## Serum proteome of people with hepatocellular carcinoma

Blood serum was collected from patients with hepatocellular carcinoma, the most common primary liver cancer. The cohort was chosen to find markers of prognosis and covered patients in two outcome classes. Proteins were measured by data-independent acquisition mass spectrometry against a spectral library. Serum is the fluid left after blood clots, so clotting factors consumed in the clot are depleted relative to plasma.

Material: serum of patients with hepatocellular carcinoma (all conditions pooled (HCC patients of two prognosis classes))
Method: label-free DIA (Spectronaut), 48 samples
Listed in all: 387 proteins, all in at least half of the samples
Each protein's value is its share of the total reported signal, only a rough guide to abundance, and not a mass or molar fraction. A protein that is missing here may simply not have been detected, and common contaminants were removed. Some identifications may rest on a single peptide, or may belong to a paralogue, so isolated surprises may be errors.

symbol	description	abundance (ppm)	seen in
ALB	Albumin	330000	48/48
IGHG1	Immunoglobulin heavy constant gamma 1	120000	48/48
IGKC	Immunoglobulin kappa constant	68000	48/48
IGHG2	Immunoglobulin heavy constant gamma 2	67000	48/48
TF	Serotransferrin	27000	48/48
IGHA2	Immunoglobulin heavy constant alpha 2	26000	48/48
APOA1	Apolipoprotein A-I	26000	48/48
IGHA1	Immunoglobulin heavy constant alpha 1	23000	48/48
SERPINA1	Alpha-1-antitrypsin	22000	48/48
P0CG05	Ig lambda-2 chain C regions	21000	48/48
IGLV1-51	Immunoglobulin lambda variable 1-51	19000	48/48
IGHM	Immunoglobulin heavy constant mu	16000	48/48
IGHV1-69	Immunoglobulin heavy variable 1-69	14000	48/48
IGHG3	Immunoglobulin heavy constant gamma 3	11000	48/48
A2M	Alpha-2-macroglobulin	9600	48/48
HPX	Hemopexin	8300	48/48
IGKV3-20	Immunoglobulin kappa variable 3-20	7300	48/48
A1BG	Alpha-1B-glycoprotein	6200	48/48
ORM1	Alpha-1-acid glycoprotein 1	6200	48/48
C3	Complement C3	5200	48/48
HP	Haptoglobin	5100	48/48
IGKV2D-28	Immunoglobulin kappa variable 2D-28	4800	48/48
AHSG	Alpha-2-HS-glycoprotein	4700	48/48
IGKV4-1	Immunoglobulin kappa variable 4-1	4500	48/48
AMBP	Protein AMBP	4400	48/48
CP	Ceruloplasmin	4300	48/48
IGLV1-40	Immunoglobulin lambda variable 1-40	4200	48/48
VTN	Vitronectin	3900	48/48
P04434	Ig kappa chain V-III region VH	3600	48/48
SERPINA3	Alpha-1-antichymotrypsin	3200	48/48
CFH	Complement factor H	3200	48/48
HRG	Histidine-rich glycoprotein	3100	48/48
IGHG4	Immunoglobulin heavy constant gamma 4	3000	48/48
APOH	Beta-2-glycoprotein 1	3000	48/48
KNG1	Kininogen-1	2800	48/48
APOC3	Apolipoprotein C-III	2600	48/48
PLG	Plasminogen	2600	48/48
IGHV1-2	Immunoglobulin heavy variable 1-2	2400	48/48
IGKV3-11	Immunoglobulin kappa variable 3-11	2300	48/48
IGKV1-17	Immunoglobulin kappa variable 1-17	2200	48/48
C4BPA	C4b-binding protein alpha chain	2100	48/48
FN1	Fibronectin	2000	48/48
C4A	Complement C4-A	2000	48/48
GC	Vitamin D-binding protein	1800	48/48
IGLV3-25	Immunoglobulin lambda variable 3-25	1800	48/48
IGHV3-13	Immunoglobulin heavy variable 3-13	1700	48/48
IGLL5	Immunoglobulin lambda-like polypeptide 5	1700	48/48
IGHV3-23	Immunoglobulin heavy variable 3-23	1600	48/48
ITIH2	Inter-alpha-trypsin inhibitor heavy chain H2	1600	48/48
C1QC	Complement C1q subcomponent subunit C	1600	48/48
CFB	Complement factor B	1600	48/48
APOA2	Apolipoprotein A-II	1600	48/48
APOE	Apolipoprotein E	1500	48/48
APOB	Apolipoprotein B-100	1500	48/48
JCHAIN	Immunoglobulin J chain	1500	48/48
APOA4	Apolipoprotein A-IV	1500	48/48
HBB	Hemoglobin subunit beta	1400	48/48
CLU	Clusterin	1400	48/48
ORM2	Alpha-1-acid glycoprotein 2	1400	48/48
LRG1	Leucine-rich alpha-2-glycoprotein	1200	48/48
IGLV3-19	Immunoglobulin lambda variable 3-19	1200	48/48
CD5L	CD5 antigen-like	1200	48/48
IGKV1D-33	Immunoglobulin kappa variable 1D-33	1100	48/48
IGLV1-47	Immunoglobulin lambda variable 1-47	1100	48/48
IGKV2D-40	Immunoglobulin kappa variable 2D-40	1100	48/48
IGLV3-21	Immunoglobulin lambda variable 3-21	1000	48/48
HBA1	Hemoglobin subunit alpha	1000	48/48
AZGP1	Zinc-alpha-2-glycoprotein	980	48/48
APOC2	Apolipoprotein C-II	980	48/48
SAA4	Serum amyloid A-4 protein	890	48/48
IGKV1-5	Immunoglobulin kappa variable 1-5	810	48/48
ITIH4	Inter-alpha-trypsin inhibitor heavy chain H4	770	48/48
IGLV7-43	Immunoglobulin lambda variable 7-43	770	48/48
SSBP4	Single-stranded DNA-binding protein 4	760	48/48
C1R	Complement C1r subcomponent	720	48/48
F2	Prothrombin	680	48/48
LTF	Lactotransferrin	670	48/48
C1S	Complement C1s subcomponent	640	48/48
ZRANB3	DNA annealing helicase and endonuclease ZRANB3	640	47/48
IGHV3-30	Immunoglobulin heavy variable 3-30	640	48/48
IGHV1-46	Immunoglobulin heavy variable 1-46	600	48/48
IGKV1-39	Immunoglobulin kappa variable 1-39	550	48/48
IGLV1-44	Immunoglobulin lambda variable 1-44	540	48/48
SERPING1	Plasma protease C1 inhibitor	530	48/48
C6	Complement component C6	530	48/48
ITIH1	Inter-alpha-trypsin inhibitor heavy chain H1	520	48/48
COL5A2	Collagen alpha-2(V) chain	510	41/48
AFM	Afamin	500	48/48
AGT	Angiotensinogen	490	48/48
GSN	Gelsolin	490	48/48
LPA	Apolipoprotein(a)	470	48/48
AKAP9	A-kinase anchor protein 9	460	45/48
PPBP	Platelet basic protein	460	48/48
EIF4G3	Eukaryotic translation initiation factor 4 gamma 3	460	48/48
C9	Complement component C9	460	48/48
CFHR3	Complement factor H-related protein 3	460	48/48
CFI	Complement factor I	450	48/48
TEX12	Testis-expressed protein 12	450	48/48
IGHV3-33	Immunoglobulin heavy variable 3-33	430	48/48
C7	Complement component C7	430	48/48
HPR	Haptoglobin-related protein	420	48/48
LUM	Lumican	410	48/48
SERPINC1	Antithrombin-III	410	48/48
KLKB1	Plasma kallikrein	410	48/48
PROS1	Vitamin K-dependent protein S	410	48/48
PON1	Serum paraoxonase/arylesterase 1	380	48/48
APOC1	Apolipoprotein C-I	380	48/48
PGLYRP2	N-acetylmuramoyl-L-alanine amidase	380	48/48
IGHV3-7	Immunoglobulin heavy variable 3-7	360	48/48
IGKV1-16	Immunoglobulin kappa variable 1-16	360	48/48
IGHV3-48	Immunoglobulin heavy variable 3-48	360	48/48
RBP4	Retinol-binding protein 4	330	48/48
CCDC168	Leucine-rich repeat transmembrane protein CCDC168	330	45/48
IGKV3-15	Immunoglobulin kappa variable 3-15	320	48/48
APOM	Apolipoprotein M	300	48/48
C1QB	Complement C1q subcomponent subunit B	280	48/48
F12	Coagulation factor XII	280	48/48
APOD	Apolipoprotein D	280	48/48
GPX3	Glutathione peroxidase 3	280	48/48
HDX	Highly divergent homeobox	270	48/48
SERPIND1	Heparin cofactor 2	270	48/48
IGLC6	Immunoglobulin lambda constant 6	260	44/48
IGHV4-59	Immunoglobulin heavy variable 4-59	250	48/48
SERPINF1	Pigment epithelium-derived factor	250	48/48
ITIH3	Inter-alpha-trypsin inhibitor heavy chain H3	240	48/48
PRSS12	Neurotrypsin	230	41/48
IGHV3-53	Immunoglobulin heavy variable 3-53	230	48/48
C5	Complement C5	220	48/48
PON3	Serum paraoxonase/lactonase 3	210	48/48
SAA2	Serum amyloid A-2 protein	210	48/48
C2	Complement C2	200	48/48
PNPLA8	Calcium-independent phospholipase A2-gamma	200	48/48
PF4V1	Platelet factor 4 variant	200	48/48
TTR	Transthyretin	180	48/48
SLC1A7	Excitatory amino acid transporter 5	180	48/48
FBLN1	Fibulin-1	170	48/48
C4BPB	C4b-binding protein beta chain	170	48/48
THBS1	Thrombospondin-1	170	48/48
C1QA	Complement C1q subcomponent subunit A	160	48/48
SELENOP	Selenoprotein P	160	48/48
VWF	von Willebrand factor	160	48/48
LBP	Lipopolysaccharide-binding protein	150	48/48
LGALS3BP	Galectin-3-binding protein	150	48/48
FCN3	Ficolin-3	150	48/48
HABP2	Factor VII-activating protease	140	48/48
CCDC110	Coiled-coil domain-containing protein 110	140	48/48
ATRN	Attractin	140	48/48
TBC1D2	TBC1 domain family member 2A	140	48/48
CFHR1	Complement factor H-related protein 1	140	48/48
ECM1	Extracellular matrix protein 1	140	48/48
IGKV2-30	Immunoglobulin kappa variable 2-30	130	48/48
SAA1	Serum amyloid A-1 protein	130	48/48
SHBG	Sex hormone-binding globulin	130	48/48
TXNRD3	Thioredoxin reductase 3	130	40/48
C8B	Complement component C8 beta chain	120	48/48
F10	Coagulation factor X	120	48/48
CXCL1	Growth-regulated alpha protein	120	40/48
FCGR3A	Low affinity immunoglobulin gamma Fc region receptor III-A	110	48/48
MST1	Hepatocyte growth factor-like protein	110	48/48
SPSB4	SPRY domain-containing SOCS box protein 4	110	41/48
CPN1	Carboxypeptidase N catalytic chain	100	48/48
IGLV6-57	Immunoglobulin lambda variable 6-57	100	48/48
PTGDS	Prostaglandin-H2 D-isomerase	100	48/48
BTD	Biotinidase	98	48/48
TMEM198	Transmembrane protein 198	94	48/48
C4B	Complement C4-B	94	48/48
CPN2	Carboxypeptidase N subunit 2	94	48/48
IGKV1D-16	Immunoglobulin kappa variable 1D-16	90	48/48
CDC23	Cell division cycle protein 23 homolog	90	48/48
SERPINF2	Alpha-2-antiplasmin	90	48/48
ZMYM1	Zinc finger MYM-type protein 1	87	28/48
IGLV2-14	Immunoglobulin lambda variable 2-14	87	48/48
RAB29	Ras-related protein Rab-7L1	85	45/48
IGFALS	Insulin-like growth factor-binding protein complex acid labile subunit	84	48/48
AFP	Alpha-fetoprotein	84	46/48
CD44	CD44 antigen	83	48/48
CLEC3B	Tetranectin	80	48/48
IGKV1D-12	Immunoglobulin kappa variable 1D-12	79	48/48
IGLL1	Immunoglobulin lambda-like polypeptide 1	75	48/48
LAMP2	Lysosome-associated membrane glycoprotein 2	74	48/48
C8G	Complement component C8 gamma chain	71	48/48
HBD	Hemoglobin subunit delta	69	48/48
IGF2	Insulin-like growth factor 2	69	48/48
GPLD1	Phosphatidylinositol-glycan-specific phospholipase D	68	48/48
CADM1	Cell adhesion molecule 1	68	25/48
FETUB	Fetuin-B	68	48/48
IGLV2-8	Immunoglobulin lambda variable 2-8	67	48/48
APOL1	Apolipoprotein L1	66	47/48
WNK2	Serine/threonine-protein kinase WNK2	65	35/48
FKBP4	Peptidyl-prolyl cis-trans isomerase FKBP4	64	32/48
CFP	Properdin	63	48/48
SELL	L-selectin	61	48/48
EFEMP1	EGF-containing fibulin-like extracellular matrix protein 1	61	48/48
PRRC2C	Protein PRRC2C	61	36/48
FGA	Fibrinogen alpha chain	61	48/48
TFRC	Transferrin receptor protein 1	56	47/48
F13B	Coagulation factor XIII B chain	55	48/48
LCAT	Phosphatidylcholine-sterol acyltransferase	55	48/48
C8A	Complement component C8 alpha chain	55	48/48
ABL1	Tyrosine-protein kinase ABL1	53	44/48
IGFBP3	Insulin-like growth factor-binding protein 3	53	48/48
IGKV1-33	Immunoglobulin kappa variable 1-33	52	48/48
CD14	Monocyte differentiation antigen CD14	52	48/48
QSOX1	Sulfhydryl oxidase 1	51	48/48
CDH5	Cadherin-5	49	48/48
VASN	Vasorin	49	48/48
DEFA1	Neutrophil defensin 1	49	48/48
MASP1	Mannan-binding lectin serine protease 1	49	48/48
KCNQ4	Potassium voltage-gated channel subfamily KQT member 4	48	47/48
PF4	Platelet factor 4	48	48/48
F9	Coagulation factor IX	47	48/48
IGHD	Immunoglobulin heavy constant delta	47	45/48
CFD	Complement factor D	46	48/48
CNNM2	Metal transporter CNNM2	46	42/48
CFHR2	Complement factor H-related protein 2	46	48/48
APCS	Serum amyloid P-component	46	48/48
SERPINA7	Thyroxine-binding globulin	45	48/48
CPB2	Carboxypeptidase B2	44	48/48
HGFAC	Hepatocyte growth factor activator serine protease	42	48/48
PRG4	Proteoglycan 4	42	48/48
SETD1A	Histone-lysine N-methyltransferase SETD1A	42	46/48
IGHV4-34	Immunoglobulin heavy variable 4-34	41	48/48
CUBN	Cubilin	40	48/48
MASP2	Mannan-binding lectin serine protease 2	40	48/48
GP1BA	Platelet glycoprotein Ib alpha chain	38	48/48
CNDP1	Beta-Ala-His dipeptidase	37	46/48
APOF	Apolipoprotein F	37	48/48
IGHV4-39	Immunoglobulin heavy variable 4-39	37	45/48
IGLV2-11	Immunoglobulin lambda variable 2-11	37	48/48
CST3	Cystatin-C	37	48/48
NRXN1	Neurexin-1-beta	36	43/48
LYZ	Lysozyme C	36	48/48
TGFBI	Transforming growth factor-beta-induced protein ig-h3	35	48/48
IGLV3-1	Immunoglobulin lambda variable 3-1	35	48/48
CDKL3	Cyclin-dependent kinase-like 3	35	48/48
F5	Coagulation factor V	34	48/48
IGHV3-11	Immunoglobulin heavy variable 3-11	32	48/48
PLTP	Phospholipid transfer protein	31	48/48
SERPINA10	Protein Z-dependent protease inhibitor	31	48/48
PIGR	Polymeric immunoglobulin receptor	30	48/48
BCHE	Cholinesterase	29	47/48
FCN2	Ficolin-2	29	48/48
CFHR4	Complement factor H-related protein 4	29	43/48
C1QL3	Complement C1q-like protein 3	29	30/48
CSRNP1	Cysteine/serine-rich nuclear protein 1	28	46/48
CRK	Adapter molecule crk	28	37/48
F11	Coagulation factor XI	27	48/48
PI16	Peptidase inhibitor 16	27	48/48
ACTB	Actin, cytoplasmic 1	27	48/48
ICOSLG	ICOS ligand	26	48/48
COPS5	COP9 signalosome complex subunit 5	26	45/48
COQ10B	Coenzyme Q-binding protein COQ10 homolog B, mitochondrial	26	48/48
TPI1	Triosephosphate isomerase	25	32/48
PRDX1	Peroxiredoxin-1	25	46/48
PROCR	Endothelial protein C receptor	24	47/48
A6NJS3	Putative V-set and immunoglobulin domain-containing-like protein IGHV1OR21-1	24	35/48
LCP1	Plastin-2	23	48/48
SERPINA4	Kallistatin	23	48/48
IGHV2-70	Immunoglobulin heavy variable 2-70	23	47/48
KIF5C	Kinesin heavy chain isoform 5C	22	28/48
CRP	C-reactive protein	22	41/48
ARFGAP1	ADP-ribosylation factor GTPase-activating protein 1	22	47/48
VCAM1	Vascular cell adhesion protein 1	22	47/48
TNXB	Tenascin-X	21	48/48
B2M	Beta-2-microglobulin	21	48/48
TTN	Titin	21	45/48
OAF	Out at first protein homolog	21	48/48
MBL2	Mannose-binding protein C	20	44/48
DDX60	Probable ATP-dependent RNA helicase DDX60	20	42/48
C1RL	Complement C1r subcomponent-like protein	20	48/48
PROC	Vitamin K-dependent protein C	19	48/48
LIPG	Endothelial lipase	19	29/48
MTUS2	Microtubule-associated tumor suppressor candidate 2	18	35/48
CHL1	Neural cell adhesion molecule L1-like protein	18	48/48
SERPINA6	Corticosteroid-binding globulin	18	48/48
NPEPPS	Puromycin-sensitive aminopeptidase	18	47/48
PPIA	Peptidyl-prolyl cis-trans isomerase A	17	38/48
SPP2	Secreted phosphoprotein 24	17	30/48
CTSD	Cathepsin D	17	48/48
ICAM2	Intercellular adhesion molecule 2	16	41/48
P0CG06	Ig lambda-3 chain C regions	16	47/48
ICAM1	Intercellular adhesion molecule 1	15	39/48
CRTAC1	Cartilage acidic protein 1	15	48/48
PROZ	Vitamin K-dependent protein Z	14	40/48
SPARC	SPARC	14	46/48
CCDC126	Coiled-coil domain-containing protein 126	14	46/48
HSPA5	Endoplasmic reticulum chaperone BiP	13	48/48
FCGBP	IgGFc-binding protein	13	48/48
PEPD	Xaa-Pro dipeptidase	13	48/48
DSG2	Desmoglein-2	13	47/48
PTPRJ	Receptor-type tyrosine-protein phosphatase eta	13	42/48
CD163	Scavenger receptor cysteine-rich type 1 protein M130	12	43/48
ADAMTSL4	ADAMTS-like protein 4	12	46/48
IL6ST	Interleukin-6 receptor subunit beta	12	41/48
RYR1	Ryanodine receptor 1	12	26/48
MCAM	Cell surface glycoprotein MUC18	12	44/48
HSP90B1	Endoplasmin	12	47/48
PLEC	Plectin	11	37/48
OLFM1	Noelin	11	45/48
FGB	Fibrinogen beta chain	11	45/48
CAP1	Adenylyl cyclase-associated protein 1	11	25/48
CETP	Cholesteryl ester transfer protein	11	45/48
CFHR5	Complement factor H-related protein 5	11	41/48
IGFBP2	Insulin-like growth factor-binding protein 2	11	32/48
COMP	Cartilage oligomeric matrix protein	11	48/48
PCYOX1	Prenylcysteine oxidase 1	10	43/48
HLA-A	HLA class I histocompatibility antigen, A alpha chain	10	26/48
C11orf42	Uncharacterized protein C11orf42	10	27/48
ASPSCR1	Tether containing UBX domain for GLUT4	10	35/48
DBH	Dopamine beta-hydroxylase	10	41/48
FGG	Fibrinogen gamma chain	10	43/48
MMRN2	Multimerin-2	9.9	39/48
COLEC11	Collectin-11	9.9	42/48
SSC5D	Soluble scavenger receptor cysteine-rich domain-containing protein SSC5D	9.7	47/48
HSPG2	Basement membrane-specific heparan sulfate proteoglycan core protein	9.7	48/48
APMAP	Adipocyte plasma membrane-associated protein	8.8	45/48
ABI3BP	Target of Nesh-SH3	8.5	32/48
CCDC97	Coiled-coil domain-containing protein 97	8.4	25/48
CDH13	Cadherin-13	8.3	44/48
THBS4	Thrombospondin-4	8	44/48
PRDX2	Peroxiredoxin-2	7.5	42/48
TREML1	Trem-like transcript 1 protein	7.2	27/48
CAT	Catalase	7.2	29/48
SPARCL1	SPARC-like protein 1	7.1	48/48
GP5	Platelet glycoprotein V	7	46/48
NCAM1	Neural cell adhesion molecule 1	6.9	38/48
PFN1	Profilin-1	6.7	32/48
HEG1	Protein HEG homolog 1	6.6	24/48
APOC4	Apolipoprotein C-IV	6.5	45/48
MMRN1	Multimerin-1	6.4	42/48
PSAP	Prosaposin	6.4	33/48
IGFBP4	Insulin-like growth factor-binding protein 4	6.3	47/48
SOD3	Extracellular superoxide dismutase [Cu-Zn]	6.3	28/48
ALDOB	Fructose-bisphosphate aldolase B	6.2	36/48
ROBO4	Roundabout homolog 4	6	41/48
ALDOA	Fructose-bisphosphate aldolase A	5.9	32/48
CAMP	Cathelicidin antimicrobial peptide	5.8	32/48
GSR	Glutathione reductase, mitochondrial	5.8	25/48
PCOLCE	Procollagen C-endopeptidase enhancer 1	5.7	35/48
POSTN	Periostin	5.6	44/48
S100A9	Protein S100-A9	5.5	32/48
NDST4	Bifunctional heparan sulfate N-deacetylase/N-sulfotransferase 4	5.4	31/48
LYVE1	Lymphatic vessel endothelial hyaluronic acid receptor 1	5.4	47/48
TAGLN2	Transgelin-2	5.3	25/48
SERPINA11	Serpin A11	5.3	34/48
GNPTG	N-acetylglucosamine-1-phosphotransferase subunit gamma	5.3	30/48
RARRES2	Retinoic acid receptor responder protein 2	5.1	37/48
GALE	UDP-glucose 4-epimerase	4.9	28/48
RNF149	E3 ubiquitin-protein ligase RNF149	4.8	25/48
CDH1	Cadherin-1	4.4	37/48
VCL	Vinculin	4.1	46/48
ADAMTS13	A disintegrin and metalloproteinase with thrombospondin motifs 13	3.9	39/48
PKM	Pyruvate kinase PKM	3.7	27/48
ISLR	Immunoglobulin superfamily containing leucine-rich repeat protein	3.7	39/48
ANPEP	Aminopeptidase N	3.6	39/48
PZP	Pregnancy zone protein	3.6	25/48
NEO1	Neogenin	3.5	45/48
ENPP2	Autotaxin	3.5	46/48
MMP9	Matrix metalloproteinase-9	3.5	31/48
IGF2R	Cation-independent mannose-6-phosphate receptor	3.4	41/48
RNASE4	Ribonuclease 4	3.4	38/48
TKT	Transketolase	3.3	33/48
CA1	Carbonic anhydrase 1	3.3	27/48
INHBC	Inhibin beta C chain	3.1	37/48
MPO	Myeloperoxidase	3.1	33/48
PANK2	Pantothenate kinase 2, mitochondrial	3.1	24/48
COL6A1	Collagen alpha-1(VI) chain	3.1	32/48
F13A1	Coagulation factor XIII A chain	3.1	48/48
DPEP2	Dipeptidase 2	2.6	36/48
HSPA8	Heat shock cognate 71 kDa protein	2.6	31/48
MMP2	72 kDa type IV collagenase	2.5	25/48
GGH	Gamma-glutamyl hydrolase	2.4	33/48
CPQ	Carboxypeptidase Q	2.4	36/48
F7	Coagulation factor VII	2.3	29/48
S100A8	Protein S100-A8	2.3	26/48
PLA2G7	Platelet-activating factor acetylhydrolase	2.3	36/48
IGFBP6	Insulin-like growth factor-binding protein 6	2.2	26/48
NRP1	Neuropilin-1	2.1	27/48
LAMP1	Lysosome-associated membrane glycoprotein 1	1.9	25/48
COL6A3	Collagen alpha-3(VI) chain	1.9	31/48
HSP90AB1	Heat shock protein HSP 90-beta	1.9	25/48
ENG	Endoglin	1.8	27/48
CTBS	Di-N-acetylchitobiase	1.6	29/48
IGHE	Immunoglobulin heavy constant epsilon	1.5	24/48
TLN1	Talin-1	0.9	36/48
MINPP1	Multiple inositol polyphosphate phosphatase 1	0.67	33/48
MEGF8	Multiple epidermal growth factor-like domains protein 8	0.38	26/48

Albumin and immunoglobulin chains dominate, followed by transferrin, apolipoprotein A-I and liver-made acute-phase proteins such as alpha-1-antitrypsin, orosomucoid and haptoglobin, which is the expected shape of an undepleted serum proteome. Fibrinogen gamma sits near the bottom, consistent with its removal during clotting. Many immunoglobulin variable-region entries appear separately because circulating antibodies use many different variable-region genes, each listed as its own entry.